Impact Protein IMPACT in Rattus norvegicus

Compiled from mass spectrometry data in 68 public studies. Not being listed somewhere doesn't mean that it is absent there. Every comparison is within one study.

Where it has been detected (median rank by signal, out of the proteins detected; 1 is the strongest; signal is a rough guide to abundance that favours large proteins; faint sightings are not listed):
medial amygdala | #200 of 4500 (1 study)
lateral septum | #400 of 3800 (1 study)
neurointermediate lobe of pituitary | #580 of 7400 (2 studies, 560 to 600)
nucleus accumbens | #580 of 5900 (2 studies, 350 to 820)
cultured neuronal cells | #630 of 6300 (1 study)
spinal cord | #590 of 5500 (4 studies, 72 to 900)
cerebral cortex | #530 of 3900 (1 study)
PC12 cells | #520 of 3600 (3 studies, 200 to 920)
neocortex | #510 of 3300 (1 study)
hippocampus | #590 of 4200 (10 studies, middle half 440 to 880)
brain | #600 of 3200 (9 studies, middle half 540 to 690)
spinal dorsal horn | #470 of 1700 (1 study)
frontal cortex | #880 of 5800 (2 studies, 750 to 1000)
visual cortex | #510 of 1900 (1 study)
retina | #390 of 690 (1 study)
ependymal cells | #560 of 1100 (1 study)
cerebellar white matter | #1300 of 4900 (1 study)
cortical neurons | #1300 of 4700 (1 study)
INS-1 cells | #1500 of 5000 (1 study)
medial prefrontal cortex | #1400 of 4500 (1 study)
primitive heart tube | #1900 of 7100 (1 study)
cardiac fibroblasts | #1200 of 2800 (1 study)
heart primordium | #2100 of 7200 (1 study)
astrocytes | #1500 of 3700 (1 study)
cerebellum molecular layer | #1800 of 5100 (1 study)
trigeminal ganglion | #2100 of 4800 (1 study)
oligodendrocyte precursor cells | #1800 of 3400 (1 study)
INS-1 832/13 cells | #1800 of 3200 (1 study)
bone marrow mesenchymal stromal cells | #3000 of 7300 (1 study)
kidney tubules | #2800 of 5900 (1 study)
glomerulus | #2900 of 6200 (1 study)
cardiomyocytes | #2600 of 4700 (2 studies, 2500 to 2700)
INS-1E cells | #3900 of 10000 (1 study)
right atrium | #3200 of 5700 (1 study)
left atrium | #3200 of 5600 (1 study)
kidney | #3800 of 7600 (2 studies, 3500 to 4100)
liver | #2800 of 4100 (3 studies, 770 to 4100)
Sertoli cells | #2900 of 4400 (1 study)
heart | #3500 of 5700 (2 studies, 3200 to 3900)
right ventricle | #3500 of 5300 (1 study)
left ventricle | #3600 of 5400 (1 study)
NR8383 cells | #4100 of 6000 (1 study)

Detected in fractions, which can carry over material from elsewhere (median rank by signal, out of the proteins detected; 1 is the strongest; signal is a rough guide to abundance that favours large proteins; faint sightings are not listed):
prefrontal cortex, cytosol | #180 of 1200 (2 studies, 170 to 180)
PC12 cells, culture medium | #350 of 1600 (2 studies, 330 to 370)
cultured neurons, membranes | #520 of 2300 (1 study)
prefrontal cortex, synaptosomes | #500 of 1800 (1 study)
striatum, membranes | #620 of 2400 (1 study)
frontal cortex, synaptosomes | #1300 of 6700 (1 study)
hippocampus, synaptoneurosomes | #1000 of 3800 (1 study)
INS-1E cells, cytoplasm | #1600 of 6800 (1 study)

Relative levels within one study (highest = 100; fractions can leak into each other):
brain 100, testis 7, kidney 6, spleen 6, down to lung 4
fractions of INS-1E cells: cytoplasm 100, whole 25

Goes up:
Tbx18 transduction vs GFP transduction [neonatal rat ventricular myocytes in culture]: 1.7× (n=5)

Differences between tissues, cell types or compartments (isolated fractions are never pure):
brain vs liver [Rattus norvegicus]: quantified only in brain (n=3)
cardiac fibroblasts vs cardiomyocytes [Rattus norvegicus]: 3.8× higher (n=3)
cytoplasm vs total lysate [Rattus norvegicus INS-1E cells]: 3× higher (n=3)